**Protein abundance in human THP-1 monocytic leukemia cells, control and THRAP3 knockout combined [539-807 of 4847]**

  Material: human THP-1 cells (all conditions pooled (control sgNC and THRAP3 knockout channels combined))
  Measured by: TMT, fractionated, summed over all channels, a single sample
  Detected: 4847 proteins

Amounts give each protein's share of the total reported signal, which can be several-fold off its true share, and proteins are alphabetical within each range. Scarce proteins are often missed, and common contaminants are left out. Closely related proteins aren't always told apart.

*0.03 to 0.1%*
  A0A140VJK6 (GMP synthase (glutamine-hydrolyzing))
  A0A1U9X8F2 (RING-type E3 ubiquitin transferase)
  A0A1U9X9A5 (PRRC2A)
  A0A384MDR8 (Pyruvate dehydrogenase E1 component subunit beta)
  A0A384NQ35 (Epididymis secretory sperm binding protein)
  A8K984 (Structural maintenance of chromosomes protein)
  AIFM1 (Apoptosis-inducing factor 1, mitochondrial) [O95831]
  ANXA1 (Annexin A1) [P04083]
  APMAP (Adipocyte plasma membrane-associated protein) [Q9HDC9]
  ARL8B (ADP-ribosylation factor-like protein 8B) [Q9NVJ2]
  ATAD2 (ATPase family AAA domain-containing protein 2) [Q6PL18]
  ATAD3A (ATPase family AAA domain-containing protein 3A) [Q9NVI7]
  B2R7T8 (F-actin-capping protein subunit beta)
  B2R880 (ADP-ribosyl cyclase/cyclic ADP-ribose hydrolase)
  B4DLV7 (Rab GDP dissociation inhibitor)
  B4DM74 (60S ribosomal protein L18a)
  B4E0K9 (Alpha-mannosidase)
  C1QBP (Complement component 1 Q subcomponent-binding protein, mitochondrial) [Q07021]
  CKAP4 (Cytoskeleton-associated protein 4, isoform CRA_c) [A0A024RBH2]
  CPSF1 (Cleavage and polyadenylation specificity factor subunit 1) [Q10570]
  CPSF6 (Cleavage and polyadenylation specificity factor subunit 6) [F8WJN3]
  CPT2 (Carnitine O-palmitoyltransferase 2, mitochondrial) [P23786]
  DDX6 (Probable ATP-dependent RNA helicase DDX6) [P26196]
  DECR1 (2,4-dienoyl CoA reductase 1, mitochondrial, isoform CRA_b) [A0A024R9D7]
  DNAJB11 (DnaJ homolog subfamily B member 11) [Q9UBS4]
  EEF1D (Elongation factor 1-delta) [P29692]
  EIF2S1 (Eukaryotic translation initiation factor 2 subunit 1) [Q53XC0]
  ELOVL1 (Very long chain fatty acid elongase 1) [Q9BW60]
  ERLIN1 (Erlin-1) [O75477]
  ERP44 (Endoplasmic reticulum protein 44) [A0A8I5KU76]
  FEN1 (Flap endonuclease 1) [Q6FHX6]
  FSCN1 (Fascin) [Q16658]
  GARS1 (Glycine--tRNA ligase) [P41250]
  GATAD2A (GATA zinc finger domain containing 2A, isoform CRA_b) [A0A024R7K7]
  HEL-S-69 (T-complex protein 1 subunit epsilon) [V9HW37]
  HSD17B11 (Estradiol 17-beta-dehydrogenase 11) [Q8NBQ5]
  IGF2BP2 (Insulin-like growth factor 2 mRNA-binding protein 2) [Q9Y6M1]
  IMPDH (Inosine-5'-monophosphate dehydrogenase) [A0A994J749]
  IPO9 (Importin-9) [Q96P70]
  LAMP1 (Lysosomal-associated membrane protein 1, isoform CRA_a) [A0A024RDY3]
  MLEC (Malectin) [Q14165]
  MYO1F (Unconventional myosin-If) [O00160]
  NUP133 (Nuclear pore complex protein Nup133) [Q8WUM0]
  NUP98 (Nuclear pore complex protein Nup98-Nup96) [P52948]
  PDCD11 (Protein RRP5 homolog) [Q14690]
  PFKP (ATP-dependent 6-phosphofructokinase, platelet type) [Q01813]
  POLR1B (DNA-directed RNA polymerase I subunit RPA2) [Q9H9Y6]
  PSMD1 (26S proteasome non-ATPase regulatory subunit 1) [Q99460]
  PTPN6 (Tyrosine-protein phosphatase non-receptor type 6) [P29350]
  Q53H34 (60S ribosomal protein L13a)
  RBM8A (RNA-binding protein 8A) [Q9Y5S9]
  RCN1 (Reticulocalbin-1) [Q15293]
  RHOA (Epididymis secretory sperm binding protein) [A0A024R324]
  RIF1 (Telomere-associated protein RIF1) [Q5UIP0]
  RNF20 (E3 ubiquitin-protein ligase BRE1A) [Q5VTR2]
  RPL11 (Large ribosomal subunit protein uL5) [P62913]
  RPL13 (Large ribosomal subunit protein eL13) [P26373]
  RPS14 (Ribosomal protein S14) [A0A2R8Y811]
  RPS18 (Small ribosomal subunit protein uS13) [P62269]
  RTCB (RNA-splicing ligase RtcB homolog) [Q9Y3I0]
  SATB1 (DNA-binding protein SATB1) [Q01826]
  SEH1L (Nucleoporin SEH1) [Q96EE3]
  SLC1A5 (Neutral amino acid transporter B(0)) [Q15758]
  SMARCE1 (SWI/SNF related, matrix associated, actin dependent regulator of chromatin, subfamily e, member 1) [A0A2R8Y855]
  SMC6 (Structural maintenance of chromosomes 6) [A0A2S1ZR87]
  SRP14 (Signal recognition particle 14 kDa protein) [P37108]
  SUN2 (Sad1 and UNC84 domain containing 2) [B0QY60]
  TDP43 (TAR DNA-binding protein 43) [A0A0A0N0L3]
  TOMM40 (Mitochondrial import receptor subunit TOM40 homolog) [O96008]
  U2SURP (U2 snRNP-associated SURP motif-containing protein) [O15042]
  UBTF (Nucleolar transcription factor 1) [P17480]
  UTP4 (U3 small nucleolar RNA-associated protein 4 homolog) [Q969X6]
  VAPA (Vesicle-associated membrane protein-associated protein A) [Q9P0L0]
  ZFR (Zinc finger RNA binding protein) [B2RNR6]

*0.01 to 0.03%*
  A0A140VJW2 (Stathmin)
  A0A140VK44 (Proteasome subunit alpha type)
  A0A1V0E3X9 (ABC-type antigen peptide transporter)
  A0A384NKJ3 (Epididymis secretory sperm binding protein)
  A0A384NL93 (Cytochrome c oxidase subunit 5B, mitochondrial)
  A8K9U0 (cDNA FLJ78260, highly similar to Homo sapiens RNA binding motif protein 4, mRNA)
  AIFM2 (Ferroptosis suppressor protein 1) [Q9BRQ8]
  ALDOC (Fructose-bisphosphate aldolase C) [P09972]
  AP2A1 (AP-2 complex subunit alpha-1) [O95782]
  API5 (Apoptosis inhibitor 5) [Q9BZZ5]
  APOBR (Apolipoprotein B receptor) [Q0VD83]
  AQR (RNA helicase aquarius) [A0A024R9L1]
  ARF4 (ADP-ribosylation factor 4) [P18085]
  ARHG (ARHG protein) [Q6ICQ8]
  ARID1A (AT-rich interactive domain-containing protein 1A) [A0A0S2Q0B1]
  ATIC (Bifunctional purine biosynthesis protein ATIC) [P31939]
  ATP5F1D (ATP synthase F(1) complex subunit delta, mitochondrial) [P30049]
  ATP5PB (ATP synthase peripheral stalk subunit b, mitochondrial) [P24539]
  ATP5PO (ATP synthase peripheral stalk subunit OSCP, mitochondrial) [P48047]
  ATP6V1A (V-type proton ATPase catalytic subunit A) [P38606]
  B2R791 (U4/U6 small nuclear ribonucleoprotein Prp3)
  B3KN06 (Coronin)
  B3KQB4 (PRA1 family protein)
  B3KUZ8 (Aspartate aminotransferase)
  B4DDI8 (cDNA FLJ53704, moderately similar to Nascent polypeptide-associated complex subunit alpha)
  B4DJB4 (Isocitrate dehydrogenase)
  B4DJD7 (Galectin)
  B4DKU3 (cDNA FLJ53449, highly similar to rRNA methyltransferase 3)
  B4DLG2 (cDNA FLJ58196, highly similar to Zinc finger CCCH domain-containing protein 11A)
  B4DT46 (Cytochrome b-245 light chain)
  B4E106 (cDNA FLJ53399, highly similar to Monocarboxylate transporter 1)
  B7Z361 (Reticulon)
  BCAP31 (B-cell receptor-associated protein 31) [P51572]
  BCKDK (Branched-chain alpha-ketoacid dehydrogenase kinase) [O14874]
  BOD1L1 (Biorientation of chromosomes in cell division 1 like 1) [H0Y9Y2]
  BOP1 (Ribosome biogenesis protein BOP1) [A8K3R2]
  BRD4 (Bromodomain-containing protein 4) [O60885]
  CACYBP (Calcyclin-binding protein) [Q9HB71]
  CAD (Multifunctional protein CAD) [P27708]
  CAPN1 (Calpain-1 catalytic subunit) [P07384]
  CAPZA1 (F-actin-capping protein subunit alpha-1) [P52907]
  CCDC47 (PAT complex subunit CCDC47) [Q96A33]
  CDK11B (Cyclin-dependent kinase 11B) [P21127]
  CKAP5 (Cytoskeleton-associated protein 5) [Q14008]
  COPB2 (Coatomer subunit beta') [H0Y938]
  CPM (Carboxypeptidase M) [P14384]
  CTSD (Cathepsin D) [C9JH19]
  CTSS (Cathepsin S) [P25774]
  DDX23 (RNA helicase) [A0A024R0Z3]
  DDX42 (ATP-dependent RNA helicase DDX42) [Q86XP3]
  DDX50 (ATP-dependent RNA helicase DDX50) [Q9BQ39]
  DIAPH1 (Protein diaphanous homolog 1) [O60610]
  DKFZp686C21148 (Cohesin subunit SA) [Q6MZM3]
  DKFZp686E2459 (RNA-binding protein 10) [Q7Z3D7]
  DLAT (Acetyltransferase component of pyruvate dehydrogenase complex) [A0A7P0TBE2]
  DNAJA2 (DnaJ homolog subfamily A member 2) [O60884]
  DNAJC13 (DnaJ homolog subfamily C member 13) [O75165]
  DNAJC9 (DnaJ homolog subfamily C member 9) [Q8WXX5]
  E5KLM1 (Dynamin-like 120 kDa protein, mitochondrial)
  EBNA1BP2 (Probable rRNA-processing protein EBP2) [Q99848]
  ECHS1 (Enoyl Coenzyme A hydratase, short chain, 1, mitochondrial) [A0A384MDW7]
  EDC4 (Enhancer of mRNA-decapping protein 4) [A0A8B0RAT7]
  EEF1B2 (Elongation factor 1-beta) [A0A024R3W7]
  EIF2A (Eukaryotic translation initiation factor 2A) [Q9BY44]
  eIF3a (Eukaryotic translation initiation factor 3 subunit A) [J9R021]
  EIF3C (Eukaryotic translation initiation factor 3 subunit C) [B4DVQ5]
  ENDOD1 (Endonuclease domain-containing 1 protein) [O94919]
  EPHX1 (Epoxide hydrolase) [R4SBI6]
  ERH (Enhancer of rudimentary homolog) [P84090]
  EXOSC10 (Exosome complex component 10) [Q01780]
  FERMT3 (Fermitin family homolog 3) [Q86UX7]
  G6PD (Glucose-6-phosphate 1-dehydrogenase) [E7EUI8]
  GALK1 (Galactokinase) [P51570]
  GART (Trifunctional purine biosynthetic protein adenosine-3) [Q3B7A7]
  GCN1 (Stalled ribosome sensor GCN1) [Q92616]
  GFM1 (Elongation factor G, mitochondrial) [Q96RP9]
  GGPS1 (Geranylgeranyl diphosphate synthase 1, isoform CRA_a) [A0A024R3R2]
  GNL3 (Guanine nucleotide-binding protein-like 3) [Q9BVP2]
  GOLGA2 (Golgin A2) [A0A8J9BZL8]
  GPD1L (Glycerol-3-phosphate dehydrogenase 1-like protein) [Q8N335]
  GTPBP4 (GTP-binding protein 4) [Q9BZE4]
  HDAC1 (Histone deacetylase) [Q6IT96]
  HDGFL2 (Hepatoma-derived growth factor-related protein 2) [Q7Z4V5]
  HEL103 (Signal recognition particle subunit SRP72) [V9HWK0]
  HLA-B (HLA class I histocompatibility antigen, B alpha chain) [P01889]
  HM13 (Signal peptide peptidase) [Q8TCT9]
  HMGB3 (High mobility group protein B3) [O15347]
  HNRNPL (Heterogeneous nuclear ribonucleoprotein L) [A0A3B3ITJ4]
  HSD17B10 (Epididymis secretory sperm binding protein) [A0A0S2Z410]
  HTATSF1 (17S U2 SnRNP complex component HTATSF1) [O43719]
  HUWE1 (HECT-type E3 ubiquitin transferase) [A0A994J483]
  IARS1 (isoleucine--tRNA ligase) [A0A804HL54]
  IFIH1 (Interferon-induced helicase C domain-containing protein 1) [Q9BYX4]
  IKZF1 (IKAROS family zinc finger 1) [A0A8V8TNQ0]
  KARS1 (Lysine--tRNA ligase) [Q15046]
  KDM1A (Lysine-specific histone demethylase 1A) [O60341]
  KHDRBS1 (KH domain-containing, RNA-binding, signal transduction-associated protein 1) [Q07666]
  KIF5B (Kinesin-1 heavy chain) [P33176]
  KPNA2 (Importin subunit alpha-1) [P52292]
  L27a (Ribosomal protein L27a) [Q9BQQ5]
  LARS1 (leucine--tRNA ligase) [A0A6I8PIV1]
  LPCAT2 (Lysophosphatidylcholine acyltransferase 2) [Q7L5N7]
  MAP4 (Microtubule-associated protein 4) [P27816]
  ME2 (NAD-dependent malic enzyme, mitochondrial) [P23368]
  MSH2 (DNA mismatch repair protein Msh2) [P43246]
  MTHFD1L (formate--tetrahydrofolate ligase) [A0A087WVM4]
  MYDGF (Myeloid-derived growth factor) [Q969H8]
  MYO18A (Unconventional myosin-XVIIIa) [Q92614]
  NCAM2 (Neural cell adhesion molecule 2) [H9KV31]
  NCSTN (Nicastrin) [Q92542]
  NUP155 (Nuclear pore complex protein Nup155) [O75694]
  PABPN1 (Polyadenylate-binding protein 2) [Q86U42]
  PAICS (Bifunctional phosphoribosylaminoimidazole carboxylase/phosphoribosylaminoimidazole succinocarboxamide synthetase) [P22234]
  PBRM1 (Protein polybromo-1) [Q86U86]
  PCBP2 (Poly(rC) binding protein 2) [F8VZX2]
  PCK2 (phosphoenolpyruvate carboxykinase (GTP)) [Q6IB91]
  PFDN2 (Prefoldin subunit 2) [Q9UHV9]
  PLD3 (Phospholipase D family member 3) [A0A8V8TPY8]
  POGZ (Pogo transposable element derived with ZNF domain) [A0A8V8TQ67]
  PREP (Prolyl endopeptidase) [P48147]
  PSM8 (Proteasome subunit beta) [X5CMJ9]
  PSMA7 (Proteasome subunit alpha type) [Q05DH1]
  PSMC2 (26S proteasome regulatory subunit 7) [P35998]
  PSMC3 (26S proteasome regulatory subunit 6A) [P17980]
  Q53HP2 (Tripeptidyl-peptidase 1)
  Q59H06 (ABC-type antigen peptide transporter)
  Q86U75 (Dihydropyrimidinase-like 2)
  RAB10 (Ras-related protein Rab-10) [P61026]
  RAB1B (Ras-related protein Rab-1B) [Q9H0U4]
  RAC1 (Ras-related C3 botulinum toxin substrate 1 (Rho family, small GTP binding protein Rac1)) [A4D2P0]
  RANBP1 (RAN binding protein 1, isoform CRA_g) [A0A140VK94]
  RAP1B (RAP1B, member of RAS oncogene family) [F5GZG1]
  RBM12B (RNA-binding protein 12B) [Q8IXT5]
  RBM17 (Splicing factor 45) [Q96I25]
  RBM22 (Pre-mRNA-splicing factor RBM22) [Q9NW64]
  RCC1 (CHC1 protein) [Q5T081]
  RCC2 (Epididymis secretory sperm binding protein) [A0A024RAC5]
  RCOR1 (REST corepressor 1) [Q9UKL0]
  RLF (Zinc finger protein Rlf) [Q13129]
  RMC1 (Regulator of MON1-CCZ1) [K7ENL9]
  RNASET2 (Ribonuclease T2) [D6RHI9]
  RPA1 (Replication protein A 70 kDa DNA-binding subunit) [P27694]
  RPL10A (Large ribosomal subunit protein uL1) [P62906]
  RPL12 (Large ribosomal subunit protein uL11) [P30050]
  RPL15 (Large ribosomal subunit protein eL15) [P61313]
  RPL23A (Large ribosomal subunit protein uL23) [P62750]
  RPL26 (Large ribosomal subunit protein uL24) [P61254]
  RPL27 (60S ribosomal protein L27) [E4W6B6]
  RPL31 (60S ribosomal protein L31) [H7C2W9]
  RPL9 (Large ribosomal subunit protein uL6) [P32969]
  RPS10 (Small ribosomal subunit protein eS10) [P46783]
  RPS12 (Small ribosomal subunit protein eS12) [P25398]
  RPS20 (Small ribosomal subunit protein uS10) [P60866]
  RPS21 (Small ribosomal subunit protein eS21) [P63220]
  RPS25 (Small ribosomal subunit protein eS25) [P62851]
  RRP12 (RRP12-like protein) [Q5JTH9]
  RUNX1 (Runt-related transcription factor 1) [Q01196]
  SAMM50 (Sorting and assembly machinery component 50 homolog) [Q9Y512]
  SEC22B (Vesicle-trafficking protein SEC22b) [O75396]
  SFXN1 (Sideroflexin-1) [Q9H9B4]
  SIN3A (Paired amphipathic helix protein Sin3a) [Q96ST3]
  SLC25A6 (ADP/ATP translocase) [Q6I9V5]
  SNRPA1 (U2 small nuclear ribonucleoprotein A') [P09661]
  SNRPD1 (Small nuclear ribonucleoprotein Sm D1) [P62314]
  SNW1 (SNW domain-containing protein 1) [Q13573]
  SOD1 (Superoxide dismutase [Cu-Zn]) [P00441]
  SPCS2 (Signal peptidase complex subunit 2) [E9PI68]
  SPTBN1 (Spectrin beta chain) [D6W5C0]
  SSR4 (Translocon-associated protein subunit delta) [P51571]
  ST13 (Hsc70-interacting protein) [P50502]
  STOML2 (Stomatin-like protein 2, mitochondrial) [Q9UJZ1]
  SUCLA2 (Succinate--CoA ligase) [A0A2R8YDQ9]
  SUCLG1 (Succinate--CoA ligase [ADP/GDP-forming] subunit alpha, mitochondrial) [P53597]
  SUPT5H (Transcription elongation factor SPT5) [O00267]
  SUPT6H (Transcription elongation factor SPT6) [Q7KZ85]
  TAPBP (Tapasin) [A0A0G2JH37]
  TARS2 (Threonine--tRNA ligase, mitochondrial) [Q9BW92]
  TASOR (Protein TASOR) [Q9UK61]
  TBL1XR1 (F-box-like/WD repeat-containing protein TBL1XR1) [Q9BZK7]
  TCERG1 (Transcription elongation regulator 1) [A0A7P0T8N8]
  TDRD7 (Tudor domain-containing protein 7) [Q8NHU6]
  THOC1 (THO complex subunit 1) [Q96FV9]
  TMED4 (Transmembrane emp24 domain-containing protein 4) [Q7Z7H5]
  TMEM43 (Transmembrane protein 43) [Q9BTV4]
  TPP2 (Tripeptidyl-peptidase 2) [P29144]
  TPT1 (Tumor protein, translationally-controlled 1) [Q5W0H4]
  TRRAP (Transformation/transcription domain associated protein) [H0Y4W2]
  TUBB6 (Tubulin beta-6 chain) [Q9BUF5]
  UBR4 (E3 ubiquitin-protein ligase UBR4) [Q5T4S7]
  UFL1 (E3 UFM1-protein ligase 1) [O94874]
  UHRF1 (E3 ubiquitin-protein ligase UHRF1) [Q96T88]
  WAPAL (WAPAL protein) [B2RTX8]
  WDR12 (Ribosome biogenesis protein WDR12) [Q53T99]
  YLPM1 (YLP motif-containing protein 1) [P49750]
  ZNF644 (Zinc finger protein 644) [Q9H582]